## At2g18340 Late embryogenesis abundant domain-containing protein / LEA domain-containing protein in Arabidopsis thaliana [AT2G18340]

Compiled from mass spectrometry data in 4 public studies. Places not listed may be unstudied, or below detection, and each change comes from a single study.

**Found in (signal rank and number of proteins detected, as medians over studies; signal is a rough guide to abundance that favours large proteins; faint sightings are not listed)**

* dry seed: no. 1200 of 2800 (1 study)
* seed: no. 1900 of 4400 (2 studies, 550 to 3300)
* whole plant: no. 5100 of 10000 (1 study)

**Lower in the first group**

* dry seeds of Arabidopsis thaliana; YFP-AFP2 overexpression vs dwa1 dwa2 double mutant, both in dwa1 dwa2 background: 1.9x (n=3)